**CAMK2A (calcium/calmodulin-dependent protein kinase II alpha), Equus caballus**

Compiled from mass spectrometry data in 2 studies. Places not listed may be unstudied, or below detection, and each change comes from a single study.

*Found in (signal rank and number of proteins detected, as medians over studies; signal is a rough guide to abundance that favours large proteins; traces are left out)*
articular cartilage; #850 of 3000 (1 study)
left atrium; #3000 of 4500 (1 study)
right atrium; #3200 of 4800 (1 study)